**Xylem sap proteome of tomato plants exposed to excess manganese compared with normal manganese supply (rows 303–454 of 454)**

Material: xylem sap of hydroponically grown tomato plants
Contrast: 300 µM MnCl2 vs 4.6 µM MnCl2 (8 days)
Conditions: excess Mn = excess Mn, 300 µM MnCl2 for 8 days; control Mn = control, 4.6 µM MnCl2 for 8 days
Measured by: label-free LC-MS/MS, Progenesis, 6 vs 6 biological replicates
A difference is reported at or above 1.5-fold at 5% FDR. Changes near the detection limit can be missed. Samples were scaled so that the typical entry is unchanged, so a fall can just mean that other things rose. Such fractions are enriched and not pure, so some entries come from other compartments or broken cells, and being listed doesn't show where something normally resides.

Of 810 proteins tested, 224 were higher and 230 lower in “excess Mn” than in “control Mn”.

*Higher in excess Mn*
gene or accession	description	factor	same direction in	q
Solyc06g076970.3.1	Peptidyl-prolyl cis-trans isomerase (AHRD V3.3 *** K4CA55_SOLLC)	2.1×	6/6	0.0004
Solyc05g050120.3.1	cytosolic NADP-malic enzyme	2.1×	6/6	0.002
Solyc12g056120.1.1	6-phosphogluconate dehydrogenase, decarboxylating (AHRD V3.3 *** K4DFU3_SOLLC)	2.1×	6/6	0.0004
Solyc01g067750.3.1	dehydroquinate dehydratase/shikimate:NADP oxidoreductase	2×	6/6	0.006
Solyc12g096760.2.1	NADP-dependent alkenal double bond reductase (AHRD V3.3 *** A0A072TWU1_MEDTR)	2×	6/6	0.001
Solyc08g080940.3.1	glutathione peroxidase like encoding 1	2×	6/6	0.001
Solyc10g078740.2.1	Enoyl reductase (AHRD V3.3 *** P93062_BRANA)	2×	6/6	0.0002
Solyc01g008330.3.1	Biotin Carboxylase (AHRD V3.3 *** A0A0R5QP93_SALMI)	2×	6/6	0.008
Solyc03g044097.1.1	Peroxidase (AHRD V3.3 *** K4BG30_SOLLC)	2×	6/6	0.002
Solyc04g074230.3.1	SIG74 14-3-3 family protein	2×	6/6	0.02
Solyc01g106260.3.1	Heat shock protein 70 (AHRD V3.3 *** B9HN74_POPTR)	2×	6/6	0.02
Solyc09g082060.3.1	Cysteine synthase (AHRD V3.3 *** CYSK_SOLTU)	2×	6/6	5e-05
Solyc08g067020.3.1	Cytochrome b-c1 complex subunit 7 (AHRD V3.3 *** QCR7_SOLTU)	2×	6/6	0.002
Solyc12g043120.2.1	Heat shock 70 kDa protein, putative (AHRD V3.3 *** B9SQC9_RICCO)	2×	6/6	0.001
Solyc10g081510.2.1	ethylene-responsive methionine synthase	2×	6/6	0.02
Solyc04g076190.1.1	Aspartic proteinase nepenthesin-1 (AHRD V3.3 *** W9S5L1_9ROSA)	2×	5/6	0.02
Solyc04g049450.3.1	Protein disulfide-isomerase (AHRD V3.3 *** K4BRS2_SOLLC)	1.9×	6/6	0.0007
Solyc01g006450.3.1	Enoyl reductase (AHRD V3.3 *** P93062_BRANA)	1.9×	6/6	0.008
Solyc03g111010.3.1	Glyceraldehyde-3-phosphate dehydrogenase (AHRD V3.3 *** K7WNY2_SOLTU)	1.9×	6/6	0.003
Solyc07g055080.3.1	Proteasome subunit alpha type (AHRD V3.3 *** K4CG47_SOLLC)	1.9×	6/6	0.01
Solyc01g067740.3.1	Superoxide dismutase	1.9×	6/6	0.0005
Solyc05g008460.3.1	ATP synthase subunit beta (AHRD V3.3 *** A0A0V0IJL8_SOLCH)	1.9×	6/6	0.0009
Solyc06g071920.3.1	Glyceraldehyde-3-phosphate dehydrogenase (AHRD V3.3 *** C9DRQ8_SOLCH)	1.9×	6/6	3e-05
Solyc01g089970.3.1	Nucleoside diphosphate kinase (AHRD V3.3 *** NDK_CAPAN)	1.9×	6/6	5e-05
Solyc10g005510.3.1	Glyceraldehyde-3-phosphate dehydrogenase (AHRD V3.3 *** K4CX83_SOLLC)	1.9×	6/6	0.0006
Solyc05g007260.3.1	Ribulose-phosphate 3-epimerase (AHRD V3.3 *** K4BWQ2_SOLLC)	1.9×	6/6	0.002
Solyc00g009020.3.1	MALE GAMETOPHYTE DEFECTIVE 1 (AHRD V3.3 *** AT2G21870.1)	1.9×	6/6	0.001
Solyc06g034120.3.1	Oxidoreductase, zinc-binding dehydrogenase family protein, expressed (AHRD V3.3 *** Q10T48_ORYSJ)	1.9×	6/6	0.01
Solyc12g007160.2.1	ABIL1-like protein (AHRD V3.3 *** B7FL53_MEDTR)	1.9×	6/6	0.0004
PGH1	Enolase	1.9×	6/6	0.0007
Solyc06g062950.1.1	Subtilisin-like protease (AHRD V3.3 *** W9SXT6_9ROSA)	1.9×	6/6	0.01
Solyc12g017570.2.1	Rab GDP dissociation inhibitor (AHRD V3.3 *** C0LSK7_NICBE)	1.8×	6/6	0.0009
Solyc03g097680.3.1	Pyruvate dehydrogenase E1 component subunit beta (AHRD V3.3 *-* B6TKX6_MAIZE)	1.8×	6/6	0.02
Solyc01g098880.3.1	Seryl-tRNA synthetase, putative (AHRD V3.3 *** B9RKX9_RICCO)	1.8×	6/6	0.01
Solyc09g020070.2.1	Indole-3-acetic acid-induced protein ARG7 (AHRD V3.3 --* A0A0B2SIY6_GLYSO)	1.8×	6/6	0.03
Solyc07g052350.3.1	Aconitate hydratase (AHRD V3.3 *** K4CFD4_SOLLC)	1.8×	6/6	0.0002
Solyc04g009200.3.1	glutamate 1-semialdehyde 2,1-aminomutase	1.8×	6/6	0.0002
LapN	Neutral leucine aminopeptidase, chloroplastic	1.8×	6/6	7e-05
Solyc04g072240.3.1	Oxidoreductase family protein (AHRD V3.3 *** AT4G09670.1)	1.8×	6/6	0.002
Solyc05g008600.3.1	Fructose-bisphosphate aldolase (AHRD V3.3 *** K4BX34_SOLLC)	1.8×	6/6	0.0006
Solyc09g010630.3.1	HSC2-like	1.8×	6/6	0.008
Solyc12g005860.2.1	Aconitate hydratase (AHRD V3.3 *** K4DBC4_SOLLC)	1.8×	6/6	0.0002
Solyc07g066600.3.1	phosphoglycerate kinase (AHRD V3.3 *** AT1G79550.2)	1.8×	6/6	0.0002
Solyc03g115990.2.1	Malate dehydrogenase (AHRD V3.3 *** A0A061G4A3_THECC)	1.8×	6/6	0.002
Solyc09g007520.3.1	Peroxidase (AHRD V3.3 *** K4CQE1_SOLLC)	1.8×	5/6	0.02
Solyc03g112150.1.1	Elongation factor Tu (AHRD V3.3 *** K4BK69_SOLLC)	1.8×	6/6	0.01
Solyc04g007790.3.1	MLP-like protein (AHRD V3.3 *** G8DRW0_GOSBA)	1.8×	6/6	0.006
Solyc02g091100.3.1	Thiamine pyrophosphate dependent pyruvate decarboxylase family protein (AHRD V3.3 *** AT5G17380.1)	1.7×	6/6	0.001
Solyc02g021400.2.1	40S ribosomal protein S28 (AHRD V3.3 *-* W9SEX7_9ROSA)	1.7×	6/6	0.009
Solyc08g081250.3.1	Peptidase M1 family aminopeptidase N (AHRD V3.3 *** A0A072TU77_MEDTR)	1.7×	6/6	0.01
Solyc11g066950.2.1	Stress responsive A/B Barrel Domain-containing protein (AHRD V3.3 *** AT5G22580.1)	1.7×	6/6	0.001
Solyc02g065470.1.1	pathogenesis-related protein-1-like protein (AHRD V3.3 *** AT2G19990.1)	1.7×	5/6	0.03
Solyc10g018300.2.1	Transketolase (AHRD V3.3 *** AT3G60750.1)	1.7×	6/6	0.0009
Solyc10g080320.2.1	Adenylosuccinate synthetase, chloroplastic (AHRD V3.3 *** K4D2S2_SOLLC)	1.7×	6/6	0.009
OPR3	12-oxophytodienoate reductase 3	1.7×	6/6	0.004
Solyc02g083460.3.1	aspartyl protease family protein	1.7×	6/6	0.009
Solyc05g053470.3.1	Chaperonin CPN60, mitochondrial (AHRD V3.3 *** CH60A_ARATH)	1.7×	6/6	0.01
Solyc02g081270.3.1	NAC domain protein, (AHRD V3.3 *** A0A061EDT4_THECC)	1.7×	6/6	0.006
Solyc06g072540.1.1	ATP synthase subunit alpha, chloroplastic (AHRD V3.3 *-* ATPA_NICTO)	1.6×	5/6	0.02
Solyc01g090440.2.1	LOW QUALITY:Hydroxyproline-rich glycoprotein family protein, putative (AHRD V3.3 *-* A0A061G512_THECC)	1.6×	6/6	0.006
Solyc03g032000.3.1	Thioredoxin reductase (AHRD V3.3 *** K4BFH1_SOLLC)	1.6×	6/6	0.03
Solyc01g006900.3.1	MD-2-related lipid recognition domain-containing protein / ML domain-containing protein (AHRD V3.3 *** AT3G11780.1)	1.6×	6/6	0.0005
Solyc10g050890.2.1	nitrite reductase 2	1.6×	6/6	0.009
Solyc04g073990.3.1	annexin p34	1.6×	6/6	0.01
Solyc09g056385.1.1	auxin-induced in root cultures-like protein (AHRD V3.3 *** AT3G07390.1)	1.6×	6/6	0.006
Solyc06g075180.1.1	60S ribosomal protein L12 (AHRD V3.3 *** K7WTX4_SOLTU)	1.6×	5/6	0.05
Solyc07g006570.3.1	Ribonuclease (AHRD V3.3 *** Q41722_ZINVI)	1.6×	6/6	0.03
Solyc10g006290.3.1	constitutive plastid-lipid associated protein	1.6×	6/6	0.01
Solyc05g009030.3.1	3-isopropylmalate dehydrogenase (AHRD V3.3 *** K4BX77_SOLLC)	1.5×	6/6	0.009
Solyc06g068860.3.1	Alpha-mannosidase (AHRD V3.3 *** E0XN34_SOLLC)	1.5×	5/6	0.03
Solyc03g007670.3.1	defense signal transduction Sgt1-2	1.5×	6/6	0.006
Solyc03g113780.3.1	Pyridoxamine 5-phosphate oxidase, putative (AHRD V3.3 *** B9RJT5_RICCO)	1.5×	6/6	0.02
Solyc01g005560.3.1	Isocitrate dehydrogenase	1.5×	6/6	0.008

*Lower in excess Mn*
gene or accession	name	factor	same direction in	q
Solyc06g076630.3.1	Peroxidase (AHRD V3.3 *** K4CA23_SOLLC)	2.2×	6/6	0.006
Solyc01g068130.3.1	calcium/calcium/calmodulin-dependent Serine/Threonine-kinase (AHRD V3.3 *** AT2G47010.2)	2.1×	6/6	0.002
Solyc12g008580.2.1	Glucan endo-1,3-beta-glucosidase, putative (AHRD V3.3 *** B9RKF7_RICCO)	2.1×	6/6	0.005
Solyc06g007620.3.1	transmembrane protein, putative (Protein of unknown function, DUF538) (AHRD V3.3 *** AT3G07470.3)	2.1×	6/6	0.002
Solyc07g052980.3.1	xyloglucan endotransglycosylase/hydrolase 16	2.1×	6/6	0.01
Solyc09g075810.3.1	Early nodulin-like protein (AHRD V3.3 *** A0A0K9P6C2_ZOSMR)	2.1×	6/6	0.001
Solyc02g078540.3.1	Clathrin light chain (AHRD V3.3 *** A0A103XF03_CYNCS)	2.1×	6/6	0.003
Solyc04g080570.3.1	Gamma carbonic anhydrase-like protein (AHRD V3.3 *** I3SYK2_MEDTR)	2.1×	6/6	0.002
Solyc07g052480.3.1	isocitrate lyase LEU18678	2.1×	6/6	0.009
Solyc06g074670.3.1	UDP-apiose/xylose synthase (AHRD V3.3 *** Q2I2N3_SOLTU)	2.1×	4/4	0.04
Solyc04g082710.3.1	Cysteine protease, putative (AHRD V3.3 *** B9R8S7_RICCO)	2.1×	6/6	0.01
Solyc01g009100.3.1	60S ribosomal protein L30 (AHRD V3.3 *** RL30_LUPLU)	2.1×	5/6	0.04
Solyc01g109940.3.1	26S proteasomal subunit RPT4a	2.1×	6/6	0.002
Solyc12g055800.3.1	vacuolar H+-ATPase A1 subunit isoform	2.1×	6/6	0.02
Solyc02g087300.1.1	Transducin/WD40 repeat-like superfamily protein (AHRD V3.3 *** AT3G01340.2)	2.1×	6/6	0.02
Solyc02g088390.3.1	Blue copper protein, putative (AHRD V3.3 *** B9T3T7_RICCO)	2×	6/6	0.001
Solyc02g080810.3.1	Aminomethyltransferase (AHRD V3.3 *** K4B9V1_SOLLC)	2×	6/6	9e-05
Solyc12g014270.2.1	Peptide-N4-(N-acetyl-beta-glucosaminyl)asparagine amidase A (AHRD V3.3 *** PNAA_PRUDU)	2×	6/6	0.005
Solyc06g082630.3.1	26S protease regulatory subunit 6B homolog (AHRD V3.3 *** PRS6B_SOLTU)	2×	6/6	0.005
Solyc04g009030.3.1	Glyceraldehyde-3-phosphate dehydrogenase (AHRD V3.3 *** K4BP59_SOLLC)	2×	6/6	0.005
Solyc07g007760.3.1	defensin-like protein	2×	6/6	0.0008
Solyc07g063733.1.1	Ferredoxin-like protein (AHRD V3.3 *** G7J8F5_MEDTR)	2×	6/6	0.0004
Solyc01g080280.3.1	chloroplast glutamine synthetase	2×	6/6	6e-05
Solyc01g080790.3.1	Plant basic secretory family protein (AHRD V3.3 *** B9GHT3_POPTR)	2×	6/6	0.006
Solyc01g079880.3.1	Stem-specific TSJT1 (AHRD V3.3 *** A0A0B0MRD0_GOSAR)	1.9×	6/6	0.005
Solyc08g014340.3.1	Cysteine synthase (AHRD V3.3 *** K4CJ67_SOLLC)	1.9×	6/6	5e-05
Solyc10g007600.3.1	glycolate oxidase	1.9×	6/6	0.005
Solyc03g007270.3.1	Protein phosphatase 2C family protein (AHRD V3.3 *** AT5G53140.2)	1.9×	6/6	0.005
Solyc01g091190.3.1	5-enolpyruvylshikimate-3-phosphate synthase	1.9×	6/6	0.03
Solyc06g083810.3.1	Glycolipid transfer protein domain-containing protein (AHRD V3.3 *** A0A103Y7C8_CYNCS)	1.9×	6/6	0.02
Solyc06g061070.3.1	Glycine cleavage system protein H (AHRD V3.3 *** A9PG07_POPTR)	1.9×	6/6	0.006
Solyc12g095760.2.1	Pyrophosphate--fructose 6-phosphate 1-phosphotransferase subunit alpha (AHRD V3.3 *** K4DH49_SOLLC)	1.9×	6/6	0.04
Solyc06g073310.3.1	60S ribosomal protein l9 (AHRD V3.3 *** E5GBD5_CUCME)	1.9×	5/6	0.03
Solyc10g083570.2.1	Fructose-bisphosphate aldolase (AHRD V3.3 *** K4D3E4_SOLLC)	1.9×	6/6	0.0003
psaD	Photosystem I reaction center subunit II, chloroplastic	1.9×	6/6	0.0008
Solyc05g054580.3.1	60S acidic ribosomal protein P0 (AHRD V3.3 *** K4C2D6_SOLLC)	1.8×	6/6	0.0004
Solyc01g006280.3.1	Formate--tetrahydrofolate ligase (AHRD V3.3 *** FTHS_SPIOL)	1.8×	6/6	0.0002
Solyc09g007270.3.1	Ascorbate peroxidase (AHRD V3.3 *** B9VRH6_CITMA)	1.8×	6/6	0.03
Solyc01g102390.3.1	Germin-like protein (AHRD V1 ***- O65358_SOLTU)%3B contains Interpro domain(s) IPR014710 RmlC-like jelly roll fold	1.8×	6/6	0.01
Solyc07g052510.4.1	peroxidase (TPX1)	1.8×	5/6	0.02
Solyc01g006980.3.1	Malonyl-CoA:Acyl carrier protein transacylase (AHRD V3.3 *** M9PMR7_LINUS)	1.8×	6/6	0.03
Solyc03g115360.3.1	40S ribosomal protein S19-like (AHRD V3.3 *** Q2VCJ6_SOLTU)	1.8×	6/6	0.009
Solyc01g107870.3.1	Polyadenylate-binding protein (AHRD V3.3 *** K4B303_SOLLC)	1.8×	6/6	0.007
Solyc11g011960.2.1	UDP-GLUCOSE PYROPHOSPHORYLASE 1 (AHRD V3.3 *** AT3G03250.1)	1.7×	6/6	0.0005
Solyc09g075460.3.1	Pectin lyase-like superfamily protein (AHRD V3.3 *** AT3G16850.1)	1.7×	6/6	0.0005
Solyc07g053540.1.1	Fasciclin-like arabinogalactan protein (AHRD V3.3 *** A0A072VC68_MEDTR)	1.7×	5/6	0.04
Solyc03g083910.4.1		1.7×	6/6	0.001
Solyc06g060790.1.1	3-isopropylmalate dehydratase, putative (AHRD V3.3 *** B9SXE3_RICCO)	1.7×	6/6	0.0008
Solyc03g119090.3.1	WD repeat-containing protein 1 (AHRD V1 ***- B5X1Z0_SALSA)	1.7×	6/6	0.02
Solyc04g078540.3.1	Cysteine protease (AHRD V3.3 *** Q9ST61_SOLTU)	1.7×	6/6	0.002
Solyc01g111450.3.1	LEY14339 proteasome, alpha subunit	1.7×	6/6	0.002
Solyc07g048090.2.1	Fasciclin-like arabinogalactan protein (AHRD V3.3 *** G7K503_MEDTR)	1.7×	6/6	0.002
Solyc12g007310.2.1	Lactoylglutathione lyase (AHRD V3.3 *** A0A059CVI9_EUCGR)	1.7×	6/6	0.02
Solyc06g049080.3.1	thioredoxin peroxidase 1	1.7×	6/6	0.002
Solyc05g024415.1.1	Galactose oxidase/kelch repeat protein (AHRD V3.3 *** G7IH11_MEDTR)	1.7×	6/6	0.01
Solyc04g081810.3.1	Subtilisin-like protease (AHRD V3.3 *** A0A0B2PIS0_GLYSO)	1.7×	6/6	0.01
Solyc03g114150.3.1	aldehyde dehydrogenase family 2 member B7a	1.7×	6/6	0.003
Solyc12g008590.2.1	Profilin (AHRD V3.3 *** A0A0V0HAW8_SOLCH)	1.6×	6/6	0.01
Solyc04g054980.3.1	PLAT domain-containing protein 1 (AHRD V3.3 *** PLAT1_ARATH)	1.6×	6/6	0.0008
Solyc01g104950.3.1		1.6×	6/6	0.003
Solyc02g093680.3.1	succinate dehydrogenase	1.6×	6/6	0.03
Solyc04g077670.3.1	Serine carboxypeptidase, putative (AHRD V3.3 *** B9R6Y4_RICCO)	1.6×	6/6	0.03
Solyc02g081700.1.1	Proteasome subunit alpha type (AHRD V3.3 *** K4BA40_SOLLC)	1.6×	6/6	0.006
Solyc05g010260.3.1	6-phosphogluconate dehydrogenase, decarboxylating (AHRD V3.3 *** M1CCQ2_SOLTU)	1.6×	6/6	0.04
PSBO	Oxygen-evolving enhancer protein 1, chloroplastic	1.6×	6/6	0.006
Solyc03g096460.3.1	wound/stress protein AY568721	1.6×	6/6	0.04
Solyc06g048410.3.1	iron superoxide dismutase	1.6×	6/6	0.02
Solyc04g015830.3.1	villin 2 (AHRD V3.3 *** AT2G41740.2)	1.6×	6/6	0.006
Solyc01g091530.3.1	Fasciclin-like arabinogalactan protein (AHRD V3.3 *** E3WHD6_9ROSI)	1.6×	6/6	0.002
Solyc03g123830.3.1	D-3-phosphoglycerate dehydrogenase (AHRD V3.3 *** K4BN81_SOLLC)	1.6×	4/5	0.05
Solyc07g006790.3.1	Acetyltransferase component of pyruvate dehydrogenase complex (AHRD V3.3 *** K4CBF0_SOLLC)	1.6×	6/6	0.03
Solyc11g069270.2.1	Beta-galactosidase (AHRD V3.3 *** E3UVW7_SOLLC)	1.6×	6/6	0.01
Solyc05g025500.3.1	Glucan endo-1,3-beta-glucosidase, putative (AHRD V3.3 *** B9SWK2_RICCO)	1.6×	6/6	0.01
Solyc04g079200.3.1	26S proteasome non-ATPase regulatory subunit, putative (AHRD V3.3 *** B9R7G0_RICCO)	1.6×	6/6	0.008
Solyc01g060470.3.1	Importin subunit alpha (AHRD V3.3 *** K4AWF0_SOLLC)	1.5×	6/6	0.05
Solyc02g084920.3.1	fruit-specific protein TOM2A11	1.5×	5/6	0.04
Solyc12g099160.2.1	serine carboxypeptidase family protein	1.5×	6/6	0.05
Solyc07g032640.2.1	Oxygen-evolving enhancer protein 1 (AHRD V3.3 *** A0A1D3L5W7_SOLLC)	1.5×	6/6	0.02
Solyc03g019790.3.1	alpha-galactosidase	1.5×	5/6	0.04